Title: PI3 (Elafin) in Homo sapiens

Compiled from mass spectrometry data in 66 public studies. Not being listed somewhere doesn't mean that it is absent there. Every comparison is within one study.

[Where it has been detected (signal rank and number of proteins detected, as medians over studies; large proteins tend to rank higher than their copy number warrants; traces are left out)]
epidermis of skin equivalent	rank 68 of 3700 (1 study)
skin organoid epidermis	rank 130 of 7100 (1 study)
uterine fluid	rank 180 of 2400 (1 study)
head and neck squamous cell carcinoma tumor	rank 500 of 9200 (1 study)
epidermis	rank 200 of 1400 (2 studies, 96 to 300)
nasal secretions	rank 210 of 1400 (1 study)
anus	rank 290 of 2600 (1 study)
amniotic fluid	rank 310 of 1800 (1 study)
organotypic epidermis	rank 660 of 6700 (1 study)
stratum corneum	rank 480 of 3500 (1 study)
3D intestinal model	rank 380 of 1100 (1 study)
urine	rank 540 of 2000 (5 studies, 170 to 1100)
nasal epithelium ALI culture	rank 810 of 4300 (1 study)
saliva	rank 360 of 810 (4 studies, 270 to 550)
tear fluid and conjunctival cells	rank 430 of 1100 (1 study)
dental plaque (microbial community with Homo sapiens)	rank 660 of 2500 (1 study)
bronchial epithelial cells	rank 1100 of 5500 (1 study)
feces	rank 380 of 610 (1 study)
esophagus	rank 1000 of 4000 (4 studies, 280 to 3500)
nasal epithelium ALI culture (Homo sapiens with Severe acute respiratory syndrome coronavirus 2)	rank 1100 of 4300 (1 study)
tear fluid	rank 1000 of 3000 (5 studies, 580 to 1500)
sputum	rank 800 of 1800 (2 studies, 440 to 1200)
bronchial epithelial cells (Homo sapiens with Severe acute respiratory syndrome-related coronavirus)	rank 1400 of 5400 (1 study)
sweat	rank 600 of 920 (2 studies, 580 to 610)
oral squamous cell carcinoma	rank 1900 of 4600 (1 study)
H226 cells	rank 1600 of 3100 (1 study)
bronchial epithelial cells (Homo sapiens with Severe acute respiratory syndrome coronavirus 2)	rank 2300 of 5400 (1 study)
N/TERT-1 keratinocytes	rank 3000 of 6900 (1 study)
SU.86.86 cells	rank 3300 of 7900 (1 study)
HBEC3-KT cells	rank 2700 of 4600 (1 study)
colorectal tumor	rank 5200 of 10000 (1 study)
luminal progenitor cells	rank 4100 of 5800 (1 study)
MDA-MB-468 cells	rank 6800 of 11000 (1 study)

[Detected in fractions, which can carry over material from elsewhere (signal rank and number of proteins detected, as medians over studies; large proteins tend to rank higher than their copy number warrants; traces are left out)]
Caco-2 cells, culture medium	rank 120 of 2200 (1 study)
OE21 cells, culture medium	rank 150 of 1200 (1 study)
colorectal cancer organoids, culture medium	rank 280 of 3700 (1 study)
MDA-MB-468 cells, culture medium	rank 290 of 2400 (1 study)
HBEC34-KT cells, culture medium	rank 420 of 5000 (1 study)
HaCaT cells, culture medium	rank 220 of 1300 (1 study)
wound fluid, peptide fraction (<30 kDa filtrate)	rank 190 of 840 (1 study)
pancreatic ductal adenocarcinoma cells, secretome	rank 470 of 3100 (1 study)
keratinocytes, culture medium	rank 390 of 1600 (1 study)
Caco-2 cells, extracellular vesicles	rank 490 of 1700 (1 study)

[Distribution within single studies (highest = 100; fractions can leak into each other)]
upper aerodigestive tract cancer cell lines 100, biliary tract cancer cell lines 27, urinary tract cancer cells 18, pleura cancer cell lines 18, down to bone cancer cell lines 8
HCC1937 cells 100, HCC70 cells 35, HCC1187 cells 22, HCC1569 cells 21, down to SK-BR-3 cells 14
SUM149PT cells 100, BT-20 cells 14, HCC38 cells 11, HCC1143 cells 10, down to HCC1419 cells 8
HCC1937 cells 100, MDA-MB-468 cells 23, SUM185PE cells 16, BT-549 cells 14, down to HCC2157 cells 11
SU.86.86 cells 100
NCI-H1437 cells culture medium 100

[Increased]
human stem cell-derived lung alveolar type II epithelial cells | nsp15 H235A EndoU mutant vs wild-type SARS-CoV-2 (72 h) | quantified only in H235A 72h (n=3)
human stem cell-derived lung alveolar type II epithelial cells | nsp15 K290A EndoU mutant vs wild-type SARS-CoV-2 (72 h) | quantified only in K290A 72h (n=3)
primary normal human bronchial epithelial cells (NHBE) grown in culture | DZNep vs vehicle, mock-infected | 2x (n=6)
primary normal human bronchial epithelial cells (NHBE) grown in culture | DZNep vs vehicle, SARS-CoV infected | 2.3x (n=6)
primary normal human bronchial epithelial cells (NHBE) grown in culture | DZNep vs vehicle, SARS-CoV-2 infected | 3x (n=6)
human HaCaT keratinocyte cell pellets | IL-1β vs vehicle control | 3x (n=5)
culture medium of human HaCaT keratinocytes | IL-1β vs vehicle control | 6.6x (n=5)
serum-free culture medium of human MDA-MB-231 breast cancer cells | palbociclib (7 days) vs DMSO | 2x (n=3)

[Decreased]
human 22Rv1 prostate cancer cells vs human RWPE-1 benign prostate epithelial cells | 22Rv1 prostate cancer cells vs benign RWPE-1 cells, both in MEM | quantified only in RWPE-1 MEM (n=3)
albumin-depleted amniotic fluid from pregnant women | about 31-33 weeks vs about 20 weeks of gestation | 1.4x (n=7)
albumin-depleted amniotic fluid from pregnant women | about 31-33 weeks vs about 26 weeks of gestation | 2.5x (n=7)
primary normal human bronchial epithelial cells (NHBE) grown in culture | SARS-CoV-2 infection vs mock, both vehicle-treated | 3.1x (n=6)
serum-free conditioned medium of human HBEC3-KT bronchial epithelial cells | EGFR L858R vs GFP, both with wild-type p53 | 1.8x (n=3)
serum-free conditioned medium of human HBEC3-KT bronchial epithelial cells | EGFR L858R with dominant-negative p53 C-terminal fragment vs GFP with wild-type p53 | 4.1x (n=3)
human LNCaP prostate cancer cells vs human RWPE-1 benign prostate epithelial cells | LNCaP prostate cancer cells vs benign RWPE-1 cells, both in MEM | quantified only in RWPE-1 MEM (n=3)
human PC3 prostate cancer cells vs human RWPE-1 benign prostate epithelial cells | PC3 prostate cancer cells vs benign RWPE-1 cells, both in MEM | 2.5x (n=3)
human PC3 cells | compound T (48 h) vs DMSO | 1.9x (n=3)
urine of adult people | CKD stage 5 vs healthy controls | 5.2x (n=6)